# Rims4 Regulating synaptic membrane exocytosis protein 4, Mus musculus [P60191]

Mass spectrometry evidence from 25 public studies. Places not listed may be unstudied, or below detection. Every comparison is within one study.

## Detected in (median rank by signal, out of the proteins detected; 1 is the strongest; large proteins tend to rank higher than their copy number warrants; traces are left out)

* Purkinje cells — no. 1200 of 2600 (1 study)
* cerebellum — no. 2300 of 6300 (6 studies, 1800 to 3000)
* hippocampus — no. 2900 of 6700 (3 studies, 620 to 4000)
* cerebral cortex — no. 4400 of 7800 (2 studies, 3900 to 4900)
* brain — no. 4400 of 6900 (11 studies, middle half 3400 to 5100)
* cortical neurons — no. 4800 of 7700 (2 studies, 4600 to 4900)
* primary neurons — no. 5600 of 9200 (1 study)

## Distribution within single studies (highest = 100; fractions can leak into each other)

* cerebellum 100, cerebral cortex 60, hippocampus 37
* cerebellum 100, frontal cortex 30, tectum 23, olfactory bulb 23, down to striatum 17

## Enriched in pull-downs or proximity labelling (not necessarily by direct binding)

* PSD95 intrabody-TurboID vs control TurboID, AppNL-G-F mice, 6 months, in biotinylated proteins captured from hippocampal CA1 pyramidal neurons of mice: quantified only in APP 6m PSD95 (n=4)

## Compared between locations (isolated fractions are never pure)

* cerebellum vs frontal cortex, in Mus musculus: 3.2× higher (n=8)